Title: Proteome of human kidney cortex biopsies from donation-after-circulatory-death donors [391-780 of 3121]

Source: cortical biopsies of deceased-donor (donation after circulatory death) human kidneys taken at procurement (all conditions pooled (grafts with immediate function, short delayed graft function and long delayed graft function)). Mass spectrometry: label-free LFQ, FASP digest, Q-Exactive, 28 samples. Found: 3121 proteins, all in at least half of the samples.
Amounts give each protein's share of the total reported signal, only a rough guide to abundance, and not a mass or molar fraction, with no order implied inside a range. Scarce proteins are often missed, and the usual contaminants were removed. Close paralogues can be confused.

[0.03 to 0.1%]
A2M (Alpha-2-macroglobulin); ABHD10 (Palmitoyl-protein thioesterase ABHD10, mitochondrial); ACADS (Short-chain specific acyl-CoA dehydrogenase, mitochondrial); ACLY (ATP-citrate synthase); ACOX1 (Peroxisomal acyl-coenzyme A oxidase 1); ACSS3 (Acyl-CoA synthetase short-chain family member 3, mitochondrial); ACTR2 (Actin-related protein 2); ADD1 (Alpha-adducin); AFG3L2 (Mitochondrial inner membrane m-AAA protease component AFG3L2); AK3 (GTP:AMP phosphotransferase AK3, mitochondrial); AKR1B1 (Aldo-keto reductase family 1 member B1); AKR1C3 (Aldo-keto reductase family 1 member C3); AKR7A2 (Aflatoxin B1 aldehyde reductase member 2); ALAD (Delta-aminolevulinic acid dehydratase); ALDH3A2 (Aldehyde dehydrogenase family 3 member A2); AMACR (Alpha-methylacyl-CoA racemase); ANXA1 (Annexin A1); ANXA11 (Annexin A11).
ANXA7 (Annexin A7); AOC3 (Amine oxidase [copper-containing] 3); APEH (Acylamino-acid-releasing enzyme); APOE (Apolipoprotein E); ARPC2 (Actin-related protein 2/3 complex subunit 2); ASAH1 (Acid ceramidase); ASL (Argininosuccinate lyase); ASPN (Asporin); ATP2A2 (Sarcoplasmic/endoplasmic reticulum calcium ATPase 2); ATP5MF (ATP synthase F(0) complex subunit f, mitochondrial); ATP6V0A1 (V-type proton ATPase 116 kDa subunit a 1); ATP6V1C1 (V-type proton ATPase subunit C 1); ATP6V1H (V-type proton ATPase subunit H); AUH (Methylglutaconyl-CoA hydratase, mitochondrial); BDH1 (D-beta-hydroxybutyrate dehydrogenase, mitochondrial); BLVRB (Flavin reductase (NADPH)); C1QBP (Complement component 1 Q subcomponent-binding protein, mitochondrial); C9 (Complement component C9).
CAND1 (Cullin-associated NEDD8-dissociated protein 1); CAPG (Macrophage-capping protein); CAPN1 (Calpain-1 catalytic subunit); CAPN2 (Calpain-2 catalytic subunit); CAPNS1 (Calpain small subunit 1); CAPZA2 (F-actin-capping protein subunit alpha-2); CCT5 (T-complex protein 1 subunit epsilon); CCT6A (T-complex protein 1 subunit zeta); CCT7 (T-complex protein 1 subunit eta); CD59 (CD59 glycoprotein); CDC42 (Cell division control protein 42 homolog); CES2 (Cocaine esterase); CHCHD3 (MICOS complex subunit MIC19); CLTB (Clathrin light chain B); CLYBL (Citramalyl-CoA lyase, mitochondrial); COPA (Coatomer subunit alpha); COPB2 (Coatomer subunit beta'); COX6B1 (Cytochrome c oxidase subunit 6B1).
CRIP2 (Cysteine-rich protein 2); CRYM (Ketimine reductase mu-crystallin); CTNNB1 (Catenin beta-1); CTNND1 (Catenin delta-1); CTSH (Pro-cathepsin H); CTSZ (Cathepsin Z); CYCS (Cytochrome c); DBT (Lipoamide acyltransferase component of branched-chain alpha-keto acid dehydrogenase complex, mitochondrial); DCN (Decorin); DHRS4 (Dehydrogenase/reductase SDR family member 4); DHX9 (ATP-dependent RNA helicase A); ECHDC1 (Ethylmalonyl-CoA decarboxylase); EEF1G (Elongation factor 1-gamma); EHD4 (EH domain-containing protein 4); EIF5A/EIF5A2/EIF5AL1 (Eukaryotic translation initiation factor 5A-1); ENPEP (Glutamyl aminopeptidase); EPRS1 (Bifunctional glutamate/proline--tRNA ligase); ERP29 (Endoplasmic reticulum resident protein 29).
F9 (Coagulation factor IX); FABP1 (Fatty acid-binding protein, liver); FAH (Fumarylacetoacetase); FBP2 (Fructose-1,6-bisphosphatase isozyme 2); FERMT2 (Fermitin family homolog 2); FKBP4 (Peptidyl-prolyl cis-trans isomerase FKBP4); FMO1 (Flavin-containing monooxygenase 1); FN1 (Fibronectin); GCDH (Glutaryl-CoA dehydrogenase, mitochondrial); GDA (Guanine deaminase); GGH (Gamma-glutamyl hydrolase); GGT5 (Glutathione hydrolase 5 proenzyme); GLRX (Glutaredoxin-1); GLYATL1 (Glycine N-acyltransferase-like protein 1); GNG12 (Guanine nucleotide-binding protein G(I)/G(S)/G(O) subunit gamma-12); GSTA2 (Glutathione S-transferase A2); HDGF (Hepatoma-derived growth factor); HINT2 (Adenosine 5'-monophosphoramidase HINT2).
HK1 (Hexokinase-1); HMGB1/HMGB1P1 (High mobility group protein B1); HOGA1 (4-hydroxy-2-oxoglutarate aldolase, mitochondrial); HSD11B2 (11-beta-hydroxysteroid dehydrogenase type 2); HYOU1 (Hypoxia up-regulated protein 1); IARS2 (Isoleucine--tRNA ligase, mitochondrial); IGHA1 (Immunoglobulin heavy constant alpha 1); ISOC2 (Isochorismatase domain-containing protein 2); KTN1 (Kinectin); LACTB2 (Endoribonuclease LACTB2); LETM1 (Mitochondrial proton/calcium exchanger protein); LMNB2 (Lamin-B2); LPP (Lipoma-preferred partner); MACROH2A1 (Core histone macro-H2A.1); MATR3 (Matrin-3); MMUT (Methylmalonyl-CoA mutase, mitochondrial); MPST (3-mercaptopyruvate sulfurtransferase); MYL12A/MYL12B (Myosin regulatory light chain 12A).
MYO1C (Unconventional myosin-Ic); NARS1 (Asparagine--tRNA ligase, cytoplasmic); NCL (Nucleolin); NDUFA13 (NADH dehydrogenase [ubiquinone] 1 alpha subcomplex subunit 13); NDUFA5 (NADH dehydrogenase [ubiquinone] 1 alpha subcomplex subunit 5); NDUFA8 (NADH dehydrogenase [ubiquinone] 1 alpha subcomplex subunit 8); NDUFA9 (NADH dehydrogenase [ubiquinone] 1 alpha subcomplex subunit 9, mitochondrial); NDUFB10 (NADH dehydrogenase [ubiquinone] 1 beta subcomplex subunit 10); NDUFB4 (NADH dehydrogenase [ubiquinone] 1 beta subcomplex subunit 4); NDUFB9 (NADH dehydrogenase [ubiquinone] 1 beta subcomplex subunit 9); NDUFS8 (NADH dehydrogenase [ubiquinone] iron-sulfur protein 8, mitochondrial); NDUFV2 (NADH dehydrogenase [ubiquinone] flavoprotein 2, mitochondrial); NID1 (Nidogen-1); NME2 (Nucleoside diphosphate kinase B); NNT (NAD(P) transhydrogenase, mitochondrial); NPEPPS (Puromycin-sensitive aminopeptidase); OCIAD2 (OCIA domain-containing protein 2); PDCD6IP (Programmed cell death 6-interacting protein).
PDZK1IP1 (PDZK1-interacting protein 1); PGD (6-phosphogluconate dehydrogenase, decarboxylating); PGLS (6-phosphogluconolactonase); PIGR (Polymeric immunoglobulin receptor); PLS3 (Plastin-3); PPA1 (Inorganic pyrophosphatase); PPP2R1A (Serine/threonine-protein phosphatase 2A 65 kDa regulatory subunit A alpha isoform); PRELP (Prolargin); PRKDC (DNA-dependent protein kinase catalytic subunit); PSMA1 (Proteasome subunit alpha type-1); PSMA6 (Proteasome subunit alpha type-6); PSMA7 (Proteasome subunit alpha type-7); PSME1 (Proteasome activator complex subunit 1); PSME2 (Proteasome activator complex subunit 2); PTBP1 (Polypyrimidine tract-binding protein 1); PYGB (Glycogen phosphorylase, brain form); QPRT (Nicotinate-nucleotide pyrophosphorylase [carboxylating]); RAB11B/RAB11A (Ras-related protein Rab-11B).
RAB14 (Ras-related protein Rab-14); RAB6A/RAB6B (Ras-related protein Rab-6A); RAN (GTP-binding nuclear protein Ran); RBP4 (Retinol-binding protein 4); RDX (Radixin); RPL12 (Large ribosomal subunit protein uL11); RPL4 (Large ribosomal subunit protein uL4); RPL5 (Large ribosomal subunit protein uL18); RPL7A (Large ribosomal subunit protein eL8); RPN1 (Dolichyl-diphosphooligosaccharide--protein glycosyltransferase subunit 1); RPN2 (Dolichyl-diphosphooligosaccharide--protein glycosyltransferase subunit 2); RPS3A (Small ribosomal subunit protein eS1); RPS8 (Small ribosomal subunit protein eS8); RPS9 (Small ribosomal subunit protein uS4); RPSA (Small ribosomal subunit protein uS2); SARDH (Sarcosine dehydrogenase, mitochondrial); SCP2 (Sterol carrier protein 2); SEPTIN2 (Septin-2).
SEPTIN7 (Septin-7); SERPINB6 (Serpin B6); SFPQ (Splicing factor, proline- and glutamine-rich); SHMT2 (Serine hydroxymethyltransferase, mitochondrial); SLC12A1 (Solute carrier family 12 member 1); SLC25A4 (ADP/ATP translocase 1); SND1 (Staphylococcal nuclease domain-containing protein 1); SNX2 (Sorting nexin-2); SOD1 (Superoxide dismutase [Cu-Zn]); SQOR (Sulfide:quinone oxidoreductase, mitochondrial); STIP1 (Stress-induced-phosphoprotein 1); STOML2 (Stomatin-like protein 2, mitochondrial); SUOX (Sulfite oxidase, mitochondrial); TGFBI (Transforming growth factor-beta-induced protein ig-h3); TNS1 (Tensin-1); TOMM70 (Mitochondrial import receptor subunit TOM70); UCHL1 (Ubiquitin carboxyl-terminal hydrolase isozyme L1); UGDH (UDP-glucose 6-dehydrogenase).
VDAC3 (Non-selective voltage-gated ion channel VDAC3); VIL1 (Villin-1); VPS35 (Vacuolar protein sorting-associated protein 35); XRCC5 (X-ray repair cross-complementing protein 5); YWHAG (14-3-3 protein gamma).

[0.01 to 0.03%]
AARS1 (Alanine--tRNA ligase, cytoplasmic); AASS (Alpha-aminoadipic semialdehyde synthase, mitochondrial); ACAD11 (Acyl-CoA dehydrogenase family member 11); ACAD8 (Isobutyryl-CoA dehydrogenase, mitochondrial); ACE (Angiotensin-converting enzyme); ACOT13 (Acyl-coenzyme A thioesterase 13); ACOX2 (Peroxisomal acyl-coenzyme A oxidase 2); ACSM3 (Acyl-coenzyme A synthetase ACSM3, mitochondrial); ACSS1 (Acetyl-coenzyme A synthetase 2-like, mitochondrial); ACY3 (N-acyl-aromatic-L-amino acid amidohydrolase (carboxylate-forming)); ADD3 (Gamma-adducin); ADH6 (Alcohol dehydrogenase 6); AKAP12 (A-kinase anchor protein 12); ALDH8A1 (2-aminomuconic semialdehyde dehydrogenase); ALDOC (Fructose-bisphosphate aldolase C); AP2A2 (AP-2 complex subunit alpha-2); AP2B1 (AP-2 complex subunit beta); APEX1 (DNA repair nuclease/redox regulator APEX1); APOD (Apolipoprotein D); APRT (Adenine phosphoribosyltransferase); ARPC4 (Actin-related protein 2/3 complex subunit 4); ASPDH (Aspartate dehydrogenase domain-containing protein); ATIC (Bifunctional purine biosynthesis protein ATIC); ATP5F1D (ATP synthase F(1) complex subunit delta, mitochondrial); ATP5F1EP2/ATP5F1E (ATP synthase subunit epsilon-like protein, mitochondrial); ATP6V0D1 (V-type proton ATPase subunit d 1); ATP6V1D (V-type proton ATPase subunit D); ATP6V1G1 (V-type proton ATPase subunit G 1); ATPAF1 (ATP synthase mitochondrial F1 complex assembly factor 1); AZGP1 (Zinc-alpha-2-glycoprotein).
BASP1 (Brain acid soluble protein 1); BCKDHA (2-oxoisovalerate dehydrogenase subunit alpha, mitochondrial); BPNT1 (3'(2'),5'-bisphosphate nucleotidase 1); BSG (Basigin); CAVIN1 (Caveolae-associated protein 1); CBR4 (3-oxoacyl-[acyl-carrier-protein] reductase); CD81 (CD81 antigen); CD9 (CD9 antigen); CFB (Complement factor B); CFH (Complement factor H); CLTA (Clathrin light chain A); CNN1 (Calponin-1); CNP (2',3'-cyclic-nucleotide 3'-phosphodiesterase); COPB1 (Coatomer subunit beta); COQ9 (Ubiquinone biosynthesis protein COQ9, mitochondrial); COX7A2L (Cytochrome c oxidase subunit 7A2-like, mitochondrial); COX7C (Cytochrome c oxidase subunit 7C, mitochondrial); CP (Ceruloplasmin); CPQ (Carboxypeptidase Q); CPT1A (Carnitine O-palmitoyltransferase 1, liver isoform); CRAT (Carnitine O-acetyltransferase); CTSA (Lysosomal protective protein); CTSC (Dipeptidyl peptidase 1); CTTN (Src substrate cortactin); DARS1 (Aspartate--tRNA ligase, cytoplasmic); DCTN1 (Dynactin subunit 1); DCTN2 (Dynactin subunit 2); DDT/DDTL (D-dopachrome decarboxylase); DDX1 (ATP-dependent RNA helicase DDX1); DDX17 (Probable ATP-dependent RNA helicase DDX17).
DDX39B (Spliceosome RNA helicase DDX39B); DGLUCY (D-glutamate cyclase, mitochondrial); DLD (Dihydrolipoyl dehydrogenase, mitochondrial); DSTN (Destrin); ECHDC2 (Enoyl-CoA hydratase domain-containing protein 2, mitochondrial); EHD1 (EH domain-containing protein 1); EIF4A1 (Eukaryotic initiation factor 4A-I); F13A1 (Coagulation factor XIII A chain); FAM162A (Protein FAM162A); FBN1 (Fibrillin-1); FHL1 (Four and a half LIM domains protein 1); FNDC3A (Fibronectin type-III domain-containing protein 3A); GALK1 (Galactokinase); GBP1 (Guanylate-binding protein 1); GDI1 (Rab GDP dissociation inhibitor alpha); GLDC (Glycine dehydrogenase (decarboxylating), mitochondrial); GLO1 (Lactoylglutathione lyase); GNB1 (Guanine nucleotide-binding protein G(I)/G(S)/G(T) subunit beta-1); GNPDA1 (Glucosamine-6-phosphate deaminase 1); GPX1 (Glutathione peroxidase 1); GPX4 (Phospholipid hydroperoxide glutathione peroxidase GPX4); GSR (Glutathione reductase, mitochondrial); GSS (Glutathione synthetase); GSTA1 (Glutathione S-transferase A1); H1-0 (Histone H1.0); HAGH (Hydroxyacylglutathione hydrolase, mitochondrial); HDHD3 (Haloacid dehalogenase-like hydrolase domain-containing protein 3); HEXB (Beta-hexosaminidase subunit beta); HINT1 (Adenosine 5'-monophosphoramidase HINT1); HMGCS2 (Hydroxymethylglutaryl-CoA synthase, mitochondrial).
HNMT (Histamine N-methyltransferase); HNRNPL (Heterogeneous nuclear ribonucleoprotein L); HSD17B8 ((3R)-3-hydroxyacyl-CoA dehydrogenase); HSPA12A (Heat shock 70 kDa protein 12A); HSPA2 (Heat shock-related 70 kDa protein 2); IDH3A (Isocitrate dehydrogenase [NAD] subunit alpha, mitochondrial); IGHG2 (Immunoglobulin heavy constant gamma 2); ILF3 (Interleukin enhancer-binding factor 3); ILK (Scaffold protein ILK); KGD4 (Alpha-ketoglutarate dehydrogenase component 4); KIF13B (Kinesin-like protein KIF13B); KMO (Kynurenine 3-monooxygenase); KNG1 (Kininogen-1); KPNB1 (Importin subunit beta-1); LAMB1 (Laminin subunit beta-1); LDHD (Probable D-lactate dehydrogenase, mitochondrial); LGALS1 (Galectin-1); LMAN1 (Protein ERGIC-53); MACROD1 (ADP-ribose glycohydrolase MACROD1); MAT2A (S-adenosylmethionine synthase isoform type-2); MGST1 (Microsomal glutathione S-transferase 1); MGST3 (Glutathione S-transferase 3, mitochondrial); MPC2 (Mitochondrial pyruvate carrier 2); MSRA (Mitochondrial peptide methionine sulfoxide reductase); MT-ATP6 (ATP synthase F(0) complex subunit a); MTCH2 (Mitochondrial carrier homolog 2); MYH14 (Myosin-14); MYLK (Myosin light chain kinase, smooth muscle); NAPA (Alpha-soluble NSF attachment protein); NAPRT (Nicotinate phosphoribosyltransferase).
NAPSA (Napsin-A); NAXE (NAD(P)H-hydrate epimerase); NDUFA11 (NADH dehydrogenase [ubiquinone] 1 alpha subcomplex subunit 11); NDUFA12 (NADH dehydrogenase [ubiquinone] 1 alpha subcomplex subunit 12); NDUFA7 (NADH dehydrogenase [ubiquinone] 1 alpha subcomplex subunit 7); NDUFB7 (NADH dehydrogenase [ubiquinone] 1 beta subcomplex subunit 7); NDUFB8 (NADH dehydrogenase [ubiquinone] 1 beta subcomplex subunit 8, mitochondrial); NDUFS4 (NADH dehydrogenase [ubiquinone] iron-sulfur protein 4, mitochondrial); NDUFS5 (NADH dehydrogenase [ubiquinone] iron-sulfur protein 5); NES (Nestin); NID2 (Nidogen-2); NONO (Non-POU domain-containing octamer-binding protein); OTUB1 (Ubiquitin thioesterase OTUB1); PA2G4 (Proliferation-associated protein 2G4); PACSIN2 (Protein kinase C and casein kinase substrate in neurons protein 2); PDLIM2 (PDZ and LIM domain protein 2); PDXK (Pyridoxal kinase); PFKM (ATP-dependent 6-phosphofructokinase, muscle type); PGRMC1 (Membrane-associated progesterone receptor component 1); PIPOX (Peroxisomal sarcosine oxidase); PNPO (Pyridoxine-5'-phosphate oxidase); PRKAR2A (cAMP-dependent protein kinase type II-alpha regulatory subunit); PSAP (Prosaposin); PSMA3 (Proteasome subunit alpha type-3); PSMA4 (Proteasome subunit alpha type-4); PSMA5 (Proteasome subunit alpha type-5); PSMB1 (Proteasome subunit beta type-1); PSMD1 (26S proteasome non-ATPase regulatory subunit 1); RAB1A (Ras-related protein Rab-1A); RAB2A/RAB2B (Ras-related protein Rab-2A).
RAB5C (Ras-related protein Rab-5C); RARS1 (Arginine--tRNA ligase, cytoplasmic); RBP5 (Retinol-binding protein 5); REEP5 (Receptor expression-enhancing protein 5); RHOA (Transforming protein RhoA); RNPEP (Aminopeptidase B); RPL10A (Large ribosomal subunit protein uL1); RPL13 (Large ribosomal subunit protein eL13); RPL18 (Large ribosomal subunit protein eL18); RPL23 (Large ribosomal subunit protein uL14); RPL23A (Large ribosomal subunit protein uL23); RPL3 (Large ribosomal subunit protein uL3); RPL30 (Large ribosomal subunit protein eL30); RPL7 (Large ribosomal subunit protein uL30); RPLP2 (Large ribosomal subunit protein P2); RPS13 (Small ribosomal subunit protein uS15); RPS14 (Small ribosomal subunit protein uS11); RPS16 (Small ribosomal subunit protein uS9); RPS17 (Small ribosomal subunit protein eS17); RPS18 (Small ribosomal subunit protein uS13); RPS2 (Small ribosomal subunit protein uS5); RPS4X (Small ribosomal subunit protein eS4, X isoform); RPS6 (Small ribosomal subunit protein eS6); RTCB (RNA-splicing ligase RtcB homolog); S100A11 (Protein S100-A11); SAMM50 (Sorting and assembly machinery component 50 homolog); SCIN (Scinderin); SCRN2 (Secernin-2); SEC31A (Protein transport protein Sec31A); SERPINA1 (Alpha-1-antitrypsin).
SERPING1 (Plasma protease C1 inhibitor); SERPINH1 (Serpin H1); SLC23A1 (Solute carrier family 23 member 1); SLC5A10 (Sodium/mannose cotransporter SLC5A10); SLC5A12 (Sodium-coupled monocarboxylate transporter 2); SLC5A2 (Sodium/glucose cotransporter 2); SMIM24 (Small integral membrane protein 24); SNX5 (Sorting nexin-5); SPR (Sepiapterin reductase); SSR1 (Translocon-associated protein subunit alpha); TMOD3 (Tropomodulin-3); TNC (Tenascin); TPM4 (Tropomyosin alpha-4 chain); TPP1 (Tripeptidyl-peptidase 1); TTC38 (Tetratricopeptide repeat protein 38); TUBA1C (Tubulin alpha-1C chain); TXN (Thioredoxin); TXNDC5 (Thioredoxin domain-containing protein 5); UQCR10 (Cytochrome b-c1 complex subunit 9); UQCRQ (Cytochrome b-c1 complex subunit 8); USP5 (Ubiquitin carboxyl-terminal hydrolase 5); VAPA (Vesicle-associated membrane protein-associated protein A); VARS1 (Valine--tRNA ligase); WARS1 (Tryptophan--tRNA ligase, cytoplasmic); YWHAH (14-3-3 protein eta).